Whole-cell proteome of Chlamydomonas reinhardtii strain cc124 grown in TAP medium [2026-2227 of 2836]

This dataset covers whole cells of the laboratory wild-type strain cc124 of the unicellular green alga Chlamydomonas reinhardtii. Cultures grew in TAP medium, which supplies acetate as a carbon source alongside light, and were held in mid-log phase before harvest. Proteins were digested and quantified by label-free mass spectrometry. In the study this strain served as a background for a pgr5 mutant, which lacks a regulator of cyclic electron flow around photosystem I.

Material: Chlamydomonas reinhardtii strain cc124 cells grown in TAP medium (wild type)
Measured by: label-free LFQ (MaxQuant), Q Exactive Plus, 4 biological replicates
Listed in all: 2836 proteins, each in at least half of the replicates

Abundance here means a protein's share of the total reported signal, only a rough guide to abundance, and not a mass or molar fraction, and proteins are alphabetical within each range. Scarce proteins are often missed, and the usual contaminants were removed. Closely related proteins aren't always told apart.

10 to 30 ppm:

| symbol | name |
| --- | --- |
| AGO2 | Argonaute-like protein___(1 of 3) PTHR22891 - EUKARYOTIC TRANSLATION INITIATION FACTOR 2C |
| AGT2 | Alanine-glyoxylate transaminase___(1 of 1) K00827 - alanine-glyoxylate transaminase / (R)-3-amino-2-methylpropionate-pyruvate transaminase (AGXT2) |
| ALO1 | D-arabinono-1,4-lactone oxidase___(1 of 1) 1.3.2.3 - L-galactonolactone dehydrogenase / L-galactono-gamma-lactone dehydrogenase |
| AMYA1 | Alpha-amylase___(1 of 3) K01176 - alpha-amylase (E3.2.1.1, amyA, malS) |
| AP2M2 | Mu2-Adaptin___(1 of 1) K11826 - AP-2 complex subunit mu-1 (AP2M1) |
| APT1 | Acid phosphatase___(1 of 1) K01078 - acid phosphatase (E3.1.3.2) |
| ARSA2 | ATPase ARSA2 |
| CBP80 | mRNA cap-binding protein___(1 of 1) K12882 - nuclear cap-binding protein subunit 1 (NCBP1, CBP80) |
| CCB1 | conserved protein required for cyt b6 assembly___(1 of 1) PF12046 - Protein of unknown function (DUF3529) (DUF3529) |
| CCR4 | Putative NOT-complex component___(1 of 1) K12580 - CCR4-NOT transcription complex subunit 3 (CNOT3, NOT3) |
| CDPKK1 | Calcium/calmodulin-dependent protein kinase___(1 of 3) K07359 - calcium/calmodulin-dependent protein kinase kinase (CAMKK) |
| CEP5 | Cysteine endopeptidase___(1 of 1) PTHR12411:SF372 - PROTEIN TAG-329 |
| CGL137 | Conserved in the Green Lineage___(1 of 1) K14308 - nuclear pore complex protein Nup54 (NUP54, NUP57) |
| CGL143 | Uncharacterized protein |
| CGL31 | Conserved in the Green Lineage___(1 of 1) PTHR12599//PTHR12599:SF8 - PTERIN-4-ALPHA-CARBINOLAMINE DEHYDRATASE // SUBFAMILY NOT NAMED |
| CGL34 | Conserved in the Green Lineage___(1 of 4) PF11891 - Domain of unknown function (DUF3411) (DUF3411) |
| CGL77 | Conserved in the Green Lineage___(1 of 2) 2.1.2.10 - Aminomethyltransferase / Tetrahydrofolate aminomethyltransferase |
| CGLD13 | conserved protein related to nucleoside diphosphate sugar epimerase___(1 of 3) PTHR15020//PTHR15020:SF11 - FLAVIN REDUCTASE-RELATED // UPF0659 PROTEIN YMR090W |
| CGLD6 | conserved protein |
| CHLRE_01g019600v5 | //unknown protein// |
| CHLRE_01g024150v5 | //unknown protein// |
| CHLRE_01g025500v5 | (1 of 1) PTHR19959//PTHR19959:SF135 - KINESIN LIGHT CHAIN // SUBFAMILY NOT NAMED |
| CHLRE_01g030250v5 | (1 of 1) 3.1.3.57 - Inositol-1,4-bisphosphate 1-phosphatase / Inositol polyphosphate 1-phosphatase |
| CHLRE_01g034380v5 | //unknown protein// |
| CHLRE_01g044400v5 | //unknown protein// |
| CHLRE_01g044700v5 | Glutathione S-transferase___(1 of 1) PTHR11260//PTHR11260:SF156 - GLUTATHIONE S-TRANSFERASE, GST, SUPERFAMILY, GST DOMAIN CONTAINING // SUBFAMILY NOT NAMED |
| CHLRE_01g050550v5 | (1 of 1) PF09360 - Iron-binding zinc finger CDGSH type (zf-CDGSH) |
| CHLRE_01g054700v5 | //unknown protein// |
| CHLRE_02g083550v5 | (1 of 1) PF01494//PF05834 - FAD binding domain (FAD_binding_3) // Lycopene cyclase protein (Lycopene_cycl) |
| CHLRE_02g086300v5 | //unknown protein// |
| CHLRE_02g095400v5 | (1 of 1) K14820 - ribosome biogenesis protein BRX1 (BRX1, BRIX1) |
| CHLRE_02g106300v5 | (1 of 1) PTHR12883 - ADIPOCYTE-SPECIFIC PROTEIN 4-RELATED |
| CHLRE_02g112600v5 | (1 of 3) PTHR13780//PTHR13780:SF49 - AMP-ACTIVATED PROTEIN KINASE, GAMMA REGULATORY SUBUNIT // SUBFAMILY NOT NAMED |
| CHLRE_02g113100v5 | (1 of 1) PTHR14154//PTHR14154:SF3 - UPF0041 BRAIN PROTEIN 44-RELATED // MITOCHONDRIAL PYRUVATE CARRIER 1 |
| CHLRE_02g117850v5 | (1 of 1) K11835 - ubiquitin carboxyl-terminal hydrolase 4/11/15 |
| CHLRE_03g144204v5 | Glycolipid transfer protein domain-containing protein |
| CHLRE_03g146507v5 | Serine palmitoyltransferase___(1 of 1) PTHR13693//PTHR13693:SF2 - CLASS II AMINOTRANSFERASE/8-AMINO-7-OXONONANOATE SYNTHASE // SERINE PALMITOYLTRANSFERASE 1 |
| CHLRE_03g148300v5 | //unknown protein// |
| CHLRE_03g155850v5 | //unknown protein// |
| CHLRE_03g161800v5 | (1 of 1) K14572 - midasin (MDN1, REA1) |
| CHLRE_03g162550v5 | Nucleoside phosphorylase domain-containing protein |
| CHLRE_03g173600v5 | (1 of 2) KOG0001//KOG0005 - Ubiquitin and ubiquitin-like proteins // Ubiquitin-like protein |
| CHLRE_03g183400v5 | (1 of 1) PTHR36770:SF1 - CALCIUM HOMEOSTASIS REGULATOR-RELATED |
| CHLRE_03g184500v5 | (1 of 2) PTHR33925//PTHR33925:SF3 - FAMILY NOT NAMED // PROTEIN ACCUMULATION AND REPLICATION OF CHLOROPLASTS 6, CHLOROPLASTIC |
| CHLRE_03g191900v5 | (1 of 1) K11840 - ubiquitin carboxyl-terminal hydrolase 9/24 |
| CHLRE_03g197350v5 | (1 of 1) K12860 - pre-mRNA-splicing factor CDC5/CEF1 (CDC5L, CDC5, CEF1) |
| CHLRE_03g203800v5 | //unknown protein// |
| CHLRE_04g215600v5 | (1 of 1) PTHR32183:SF6 - THIOCYANATE METHYLTRANSFERASE 1-RELATED |
| CHLRE_04g216100v5 | (1 of 1) 4.4.1.5 - Lactoylglutathione lyase / Methylglyoxalase |
| CHLRE_04g217935v5 | (1 of 1) K11886 - proteasome component ECM29 (ECM29) |
| CHLRE_05g234300v5 | (1 of 1) K12175 - COP9 signalosome complex subunit 1 (GPS1, COPS1, CSN1) |
| CHLRE_05g244950v5 | (1 of 1) K13250 - translocon-associated protein subunit beta (SSR2) |
| CHLRE_06g278086v5 | (1 of 1) PTHR11803//PTHR11803:SF17 - TRANSLATION INITIATION INHIBITOR // SUBFAMILY NOT NAMED |
| CHLRE_06g283150v5 | //unknown protein// |
| CHLRE_06g283800v5 | //unknown protein// |
| CHLRE_06g292700v5 | (1 of 6) K14498 - serine/threonine-protein kinase SRK2 (SNRK2) |
| CHLRE_06g295500v5 | //unknown protein// |
| CHLRE_06g302800v5 | Serine/threonine protein kinase___(1 of 4) K08867 - WNK lysine deficient protein kinase |
| CHLRE_06g306700v5 | //unknown protein// |
| CHLRE_07g319950v5 | //unknown protein// |
| CHLRE_07g325722v5 | RNA polymerase coactivator___(1 of 1) PTHR13215 - RNA POLYMERASE II TRANSCRIPTIONAL COACTIVATOR |
| CHLRE_07g353700v5 | //unknown protein// |
| CHLRE_08g358548v5 | //unknown protein// |
| CHLRE_08g358579v5 | (1 of 3) PTHR10984 - ENDOPLASMIC RETICULUM-GOLGI INTERMEDIATE COMPARTMENT PROTEIN |
| CHLRE_08g368500v5 | (1 of 1) K14838 - nucleolar protein 15 (NOP15) |
| CHLRE_08g382950v5 | (1 of 2) PF08592 - Domain of unknown function (DUF1772) (DUF1772) |
| CHLRE_08g384864v5 | (1 of 1) PF00018 - SH3 domain (SH3_1) |
| CHLRE_09g386113v5 | (1 of 2) K01408 - insulysin (IDE, ide) |
| CHLRE_09g387245v5 | (1 of 1) PTHR13872//PTHR13872:SF1 - 60S RIBOSOMAL PROTEIN L35 // DOLICHYL-DIPHOSPHOOLIGOSACCHARIDE--PROTEIN GLYCOSYLTRANSFERASE SUBUNIT STT3B |
| CHLRE_09g389450v5 | (1 of 2) PF00076//PF04564 - RNA recognition motif. (a.k.a. RRM, RBD, or RNP domain) (RRM_1) // U-box domain (U-box) |
| CHLRE_09g390350v5 | //unknown protein// |
| CHLRE_09g392655v5 | (1 of 2) KOG0977 - Nuclear envelope protein lamin, intermediate filament superfamily |
| CHLRE_09g393350v5 | (1 of 4) PF04232 - Stage V sporulation protein S (SpoVS) (SpoVS) |
| CHLRE_09g395800v5 | (1 of 1) PTHR12857:SF0 - UPF0587 PROTEIN C1ORF123 |
| CHLRE_09g397512v5 | (1 of 1) K09562 - hsp70-interacting protein (HSPBP1) |
| CHLRE_09g400627v5 | //unknown protein// |
| CHLRE_09g404650v5 | (1 of 1) PTHR15954:SF4 - VACUOLAR PROTEIN SORTING-ASSOCIATED PROTEIN 51 HOMOLOG |
| CHLRE_10g417950v5 | (1 of 1) K14824 - ribosome biogenesis protein ERB1 (ERB1, BOP1) |
| CHLRE_10g419550v5 | (1 of 2) PTHR28141//PTHR28141:SF1 - FAMILY NOT NAMED // 2,3-CYCLIC-NUCLEOTIDE 3-PHOSPHODIESTERASE |
| CHLRE_10g421200v5 | (1 of 3) PF01985 - CRS1 / YhbY (CRM) domain (CRS1_YhbY) |
| CHLRE_10g424850v5 | Pre-mRNA-splicing factor___(1 of 1) K12844 - U4/U6 small nuclear ribonucleoprotein PRP31 (PRPF31) |
| CHLRE_10g425675v5 | Nuclear pore complex protein |
| CHLRE_10g445600v5 | (1 of 1) K14569 - ribosome biogenesis protein BMS1 (BMS1) |
| CHLRE_10g455000v5 | (1 of 546) 2.7.11.1 - Non-specific serine/threonine protein kinase / Threonine-specific protein kinase |
| CHLRE_10g461000v5 | (1 of 1) K14772 - U3 small nucleolar RNA-associated protein 20 (UTP20) |
| CHLRE_11g467553v5 | (1 of 1) PTHR23115:SF162 - ELONGATION FACTOR G, MITOCHONDRIAL |
| CHLRE_11g467590v5 | //unknown protein// |
| CHLRE_11g467773v5 | //unknown protein// |
| CHLRE_11g468353v5 | (1 of 2) PTHR11537//PTHR11537:SF14 - VOLTAGE-GATED POTASSIUM CHANNEL // SUBFAMILY NOT NAMED |
| CHLRE_11g476200v5 | C3H1-type domain-containing protein |
| CHLRE_11g476351v5 | //unknown protein// |
| CHLRE_11g478240v5 | (1 of 1) K12178 - COP9 signalosome complex subunit 4 (COPS4, CSN4) |
| CHLRE_12g487700v5 | (1 of 546) 2.7.11.1 - Non-specific serine/threonine protein kinase / Threonine-specific protein kinase |
| CHLRE_12g507700v5 | (1 of 1) K12879 - THO complex subunit 2 (THOC2) |
| CHLRE_12g522000v5 | //unknown protein// |
| CHLRE_12g533150v5 | (1 of 2) PF07452 - CHRD domain (CHRD) |
| CHLRE_12g550700v5 | (1 of 1) 2.1.2.2 - Phosphoribosylglycinamide formyltransferase / Glycinamide ribonucleotide transformylase |
| CHLRE_12g551050v5 | (1 of 2) PTHR31802//PTHR31802:SF3 - FAMILY NOT NAMED // 32 KDA HEAT SHOCK PROTEIN |
| CHLRE_12g554750v5 | Ubiquitin-like Protein___(1 of 1) KOG4495 - RNA polymerase II transcription elongation factor Elongin/SIII, subunit elongin B |
| CHLRE_12g555500v5 | (1 of 1) 2.4.2.21 - Nicotinate-nucleotide--dimethylbenzimidazole phosphoribosyltransferase / phosphoribosyltransferase |
| CHLRE_12g560800v5 | (1 of 2) K14664 - IAA-amino acid hydrolase |
| CHLRE_13g571750v5 | (1 of 1) PTHR10050 - DOLICHYL-PHOSPHATE-MANNOSE--PROTEIN MANNOSYLTRANSFERASE |
| CHLRE_13g581850v5 | (1 of 1) PTHR10566//PTHR10566:SF53 - CHAPERONE-ACTIVITY OF BC1 COMPLEX CABC1 -RELATED // SUBFAMILY NOT NAMED |
| CHLRE_13g582800v5 | (1 of 1) 6.3.2.11 - Carnosine synthase / Carnosine synthetase |
| CHLRE_14g611850v5 | (1 of 1) K17087 - transmembrane 9 superfamily member 3 (TM9SF3) |
| CHLRE_14g618400v5 | (1 of 3) 3.6.3.29 - Molybdate-transporting ATPase |
| CHLRE_14g628702v5 | Proteasome activator Blm10 mid region domain-containing protein |
| CHLRE_14g630301v5 | (1 of 3) PF01985 - CRS1 / YhbY (CRM) domain (CRS1_YhbY) |
| CHLRE_16g658075v5 | (1 of 2) K01515 - ADP-ribose pyrophosphatase (nudF) |
| CHLRE_16g662200v5 | Putative adenylate cyclase___(1 of 1) 3.6.1.25//3.6.1.3 - Triphosphatase // Adenosinetriphosphatase / Triphosphatase |
| CHLRE_16g662250v5 | (1 of 1) PTHR12106 - SORTILIN RELATED |
| CHLRE_16g668350v5 | (1 of 1) PF07889 - Protein of unknown function (DUF1664) (DUF1664) |
| CHLRE_16g671100v5 | (1 of 1) K12177 - COP9 signalosome complex subunit 3 (COPS3, CSN3) |
| CHLRE_16g673700v5 | (1 of 1) K14799 - pre-rRNA-processing protein TSR1 (TSR1) |
| CHLRE_16g674964v5 | Pirin-like protein |
| CHLRE_16g677850v5 | (1 of 3) PF09366 - Protein of unknown function (DUF1997) (DUF1997) |
| CHLRE_16g684150v5 | //unknown protein// |
| CHLRE_17g702900v5 | GPR1/FUN34/YaaH family membrane protein___(1 of 5) PTHR30178 - INNER MEMBRANE PROTEIN YAAH |
| CHLRE_17g717100v5 | (1 of 66) KOG0198 - MEKK and related serine/threonine protein kinases |
| CHLRE_17g744997v5 | Uncharacterized protein |
| CLPT4 | ATP-dependent Clp protease ATP-binding subunit CLPT4, chloroplastic |
| CMS1 |  |
| COG2 | Component of oligomeric golgi complex___(1 of 1) PTHR12961 - CONSERVED OLIGOMERIC GOLGI COMPLEX COMPONENT 2 |
| CPK4 | putative carbohydrate kinase___(1 of 1) K00852 - ribokinase (rbsK, RBKS) |
| CPL3 | protein ser/thr phosphatase___(1 of 3) PTHR11668//PTHR11668:SF267 - SERINE/THREONINE PROTEIN PHOSPHATASE // SUBFAMILY NOT NAMED |
| CPLD28 | Conserved in the Plant Lineage and Diatoms___(1 of 1) PTHR34051:SF2 - PROTEIN LOW PSII ACCUMULATION 3, CHLOROPLASTIC |
| CPN2 | Tubulin folding cofactor B___(1 of 1) K17262 - tubulin-folding cofactor B (TBCB, CKAP1, ALF1) |
| CSD2 | Cysteine desulfurase___(1 of 1) PTHR11601//PTHR11601:SF20 - CYSTEINE DESULFURYLASE // SELENOCYSTEINE LYASE |
| CVL2 | Uncharacterized protein |
| CYP771A1 | Cytochrome P450, CYP197 superfamily___(1 of 16) 1.14.14.1 - Unspecific monooxygenase / Xenobiotic monooxygenase |
| DAW1 | Outer Arm Dynein-IFT adaptor___(1 of 1) PTHR22847//PTHR22847:SF464 - WD40 REPEAT PROTEIN // DYNEIN ASSEMBLY FACTOR WITH WDR REPEAT DOMAINS 1 |
| DEG9 | Deg protease___(1 of 4) PTHR22939:SF83 - PROTEASE DO-LIKE 2, CHLOROPLASTIC |
| DPR1 | dihydropicolinate (DAP) reductase___(1 of 2) 1.17.1.8 - 4-hydroxy-tetrahydrodipicolinate reductase / Dihydrodipicolinate reductase |
| DRC10 | Dynein regulatory complex protein 10 |
| EGY1 |  |
| FAP173 | Flagellar Associated Protein 173___(1 of 1) PTHR10264//PTHR10264:SF84 - BAND 7 PROTEIN-RELATED // HYPERSENSITIVE-INDUCED RESPONSE PROTEIN 2 |
| FAP233 | Flagellar Associated Protein 233___(1 of 20) PF02469 |
| FAP356 | Flagellar Associated Protein 356___(1 of 268) PTHR23257 - SERINE-THREONINE PROTEIN KINASE |
| FAP42 | Adenylate/guanylate kinase-like Flagellar Associated Protein 42___(1 of 1) PTHR23359//PTHR23359:SF92 - NUCLEOTIDE KINASE // SUBFAMILY NOT NAMED |
| FAP96 | Flagellar Associated Protein 96___(1 of 1) PTHR31144:SF1 - UPF0602 PROTEIN C4ORF47 |
| FLA8 | Kinesin II Motor Protein___(1 of 2) K10394 - kinesin family member 3/17 (KIF3_17) |
| FRK1 | Putative fructokinase___(1 of 1) 2.7.1.45 - 2-dehydro-3-deoxygluconokinase / KDG kinase |
| GCH3 | Putative GTP cyclohydrolase___(1 of 1) K14652 - 3,4-dihydroxy 2-butanone 4-phosphate synthase / GTP cyclohydrolase II (ribBA) |
| GDH1 | Glutamate dehydrogenase___(1 of 2) 1.4.1.3 |
| HAD1 | Halo-acid dehalogenase-like hydrolase___(1 of 1) PTHR18901//PTHR18901:SF27 - 2-DEOXYGLUCOSE-6-PHOSPHATE PHOSPHATASE 2 // SUBFAMILY NOT NAMED |
| HCD2 | 3-hydroxyacyl-CoA dehydrogenase___(1 of 1) 1.1.1.157 - 3-hydroxybutyryl-CoA dehydrogenase / BHBD |
| HEL45 | DEAD/DEAH box helicase-related protein___(1 of 1) PTHR24031//PTHR24031:SF50 - RNA HELICASE // DEAD/DEAH BOX RNA HELICASE FAMILY PROTEIN |
| HEL6 | DEAD-box RNA helicase___(1 of 1) PTHR24031//PTHR24031:SF219 - RNA HELICASE // ATP-DEPENDENT RNA HELICASE DDX5-RELATED |
| HSLV1 | ATP-dependent subunit of mitochondrial HslUV protease___(1 of 1) K01419 - ATP-dependent HslUV protease, peptidase subunit HslV |
| HTB29 | Histone H2B.3 |
| IFT144 | Intraflagellar transport protein 144___(1 of 1) PTHR14920:SF0 - WD REPEAT-CONTAINING PROTEIN 19 |
| INFA | Chloroplast translation initiation factor, IF-1___(1 of 3) PF01176 - Translation initiation factor 1A / IF-1 (eIF-1a) |
| KLP1 | Kinesin motor protein___(1 of 3) K10397 - kinesin family member 6/9 (KIF6_9) |
| LCI11B | Low-CO2-inducible membrane protein___(1 of 10) PF01062 - Bestrophin, RFP-TM, chloride channel (Bestrophin) |
| LCI15 | PRLI-interacting factor L___(1 of 2) PTHR13748//PTHR13748:SF45 - COBW-RELATED // SUBFAMILY NOT NAMED |
| LON1 | Mitochondrial LON protease___(1 of 1) K08675 - Lon-like ATP-dependent protease |
| MIP1 | Aquaporin___(1 of 2) PTHR19139:SF180 - AQUAPORIN-1 |
| MOL1 | Molybdenum cofactor carrier protein |
| MPC1 | Mitochondrial substrate carrier protein___(1 of 2) PTHR24089//PTHR24089:SF45 - FAMILY NOT NAMED // S-ADENOSYLMETHIONINE MITOCHONDRIAL CARRIER PROTEIN |
| MPPA1 | Mitochondrial processing peptidase alpha subunit___(1 of 1) PTHR11851//PTHR11851:SF132 - METALLOPROTEASE // SUBFAMILY NOT NAMED |
| MRPS2 | Putative mitochondrial ribosomal protein S2___(1 of 2) PF00318 - Ribosomal protein S2 (Ribosomal_S2) |
| MSRA3 | Peptide methionine-S-sulfoxide reductase___(1 of 1) PTHR10173//PTHR10173:SF30 - METHIONINE SULFOXIDE REDUCTASE // SUBFAMILY NOT NAMED |
| MTA4 | EGF-like domain-containing protein |
| NAP1 | Novel Actin Protein___(1 of 8) PTHR11937 - ACTIN |
| NAT4 | Histone acetyltransferase___(1 of 1) PTHR23091:SF206 - ACYL-COA N-ACYLTRANSFERASE DOMAIN-CONTAINING PROTEIN |
| NDA1 | Type-II NADH dehydrogenase___(1 of 3) K17871 - NADH:ubiquinone reductase (non-electrogenic) (ndh1) |
| NFO2 | NADH:flavin oxidoreductase/NADH oxidase___(1 of 3) 1.3.1.42 - 12-oxophytodienoate reductase |
| NFU3 | iron-sulfur cluster assembly protein___(1 of 2) PTHR11178 - IRON-SULFUR CLUSTER SCAFFOLD PROTEIN NFU-RELATED |
| NSS4 | Sodium:solute symporter___(1 of 1) PTHR11819//PTHR11819:SF166 - SODIUM/SOLUTE SYMPORTER // SUBFAMILY NOT NAMED |
| NUOB13 | NADH:ubiquinone oxidoreductase 18 kDa subunit___(1 of 1) K03949 - NADH dehydrogenase (ubiquinone) 1 alpha subcomplex subunit 5 (NDUFA5) |
| NUOB8 | NADH:ubiquinone oxidoreductase 11 kDa subunit___(1 of 1) K03946 - NADH dehydrogenase (ubiquinone) 1 alpha subcomplex subunit 2 (NDUFA2) |
| OPR35 | OctotricoPeptide Repeat Protein___(1 of 85) PTHR21228 - FAST LEU-RICH DOMAIN-CONTAINING |
| PBA1 | 20S proteasome beta subunit A1___(1 of 2) K02738 - 20S proteasome subunit beta 1 (PSMB6) |
| PBA2 | 20S proteasome beta subunit A2___(1 of 2) K02738 - 20S proteasome subunit beta 1 (PSMB6) |
| PCC1 | putative copper chaperone___(1 of 5) 3.6.3.54 - Cu(+) exporting ATPase |
| PCYA1 | Phycocyanobilin ferredoxin oxidoreductase-like protein___(1 of 1) 1.3.7.5 - Phycocyanobilin:ferredoxin oxidoreductase |
| PDI6 | Protein disulfide isomerase___(1 of 4) K09584 - protein disulfide-isomerase A6 (PDIA6, TXNDC7) |
| PDK3 | Pyruvate dehydrogenase kinase___(1 of 1) PTHR11947//PTHR11947:SF24 - PYRUVATE DEHYDROGENASE KINASE // SUBFAMILY NOT NAMED |
| PF16 | Central pair associated protein___(1 of 2) PTHR23314 - SPERM-ASSOCIATED ANTIGEN 6 ARMADILLO REPEAT-CONTAINING |
| PRMT3 | Protein arginine N-methyltransferase___(1 of 1) K11436 - protein arginine N-methyltransferase 3 |
| PSBP2 | PsbP-like protein of thylakoid lumen___(1 of 1) PTHR31407//PTHR31407:SF3 - FAMILY NOT NAMED // PSBP DOMAIN-CONTAINING PROTEIN 2, CHLOROPLASTIC |
| RABL2 | RAB-Like GTP Binding Protein 2___(1 of 1) K07931 - Rab-like protein 2 (RABL2) |
| RPA1 | DNA-directed RNA polymerase I subunit 1___(1 of 1) K02999 - DNA-directed RNA polymerase I subunit RPA1 (RPA1, POLR1A) |
| RPB1 | DNA-directed RNA polymerase II, largest subunit___(1 of 1) K03006 - DNA-directed RNA polymerase II subunit RPB1 (RPB1, POLR2A) |
| RPL44 | Large ribosomal subunit protein eL42 |
| RSEP2 | Intramembrane metalloprotease___(1 of 1) PTHR22939//PTHR22939:SF97 - SERINE PROTEASE FAMILY S1C HTRA-RELATED // SUBFAMILY NOT NAMED |
| SBE1 | Starch Branching Enzyme___(1 of 3) 2.4.1.18 - 1,4-alpha-glucan branching enzyme / Glycogen branching enzyme |
| SE | predicted protein___(1 of 1) PTHR13165 - ARSENITE-RESISTANCE PROTEIN 2 |
| SEC1 | Vesicle trafficking protein Sec1___(1 of 1) K15292 - syntaxin-binding protein 1 (STXBP1, MUNC18-1) |
| SELD | Selenophosphate synthetase___(1 of 1) 2.7.9.3 - Selenide, water dikinase / Selenophosphate synthetase |
| SOUL3 | SOUL heme-binding protein___(1 of 2) PTHR11220//PTHR11220:SF35 - HEME-BINDING PROTEIN-RELATED // SOUL HEME-BINDING PROTEIN |
| SRS3 | Serine/arginine-rich pre-mRNA splicing factor___(1 of 1) PTHR15481 - RIBONUCLEIC ACID BINDING PROTEIN S1 |
| SSS1 |  |
| SULP3 | Sulfate binding protein, component of chloroplast transporter SulP___(1 of 1) K02048 - sulfate transport system substrate-binding protein (cysP, sbp) |
| SUM3 | Small ubiquitin-like modifier (SUMO)___(1 of 3) K12160 - small ubiquitin-related modifier (SUMO, SMT3) |
| TEH5 | Thioesterase-like protein___(1 of 1) KOG3328 - HGG motif-containing thioesterase |
| TFC1 | Tubulin binding cofactor A___(1 of 1) K17292 - tubulin-specific chaperone A (TBCA) |
| TPR2 | Tetratricopeptide-repeat protein protein |
| TRX22 | Putative thioredoxin-like protein___(1 of 1) PTHR15853 - THIOREDOXIN-RELATED |
| UBQ4 | Bi-ubiquitin___(1 of 2) K09313 - homeobox protein cut-like (CUTL) |
| URK2 | Uridine kinase___(1 of 1) PTHR10285//PTHR10285:SF76 - URIDINE KINASE // URIDINE KINASE |
| VPS5A | Subunit of Retromer complex___(1 of 2) K17917 - sorting nexin-1/2 (SNX1_2) |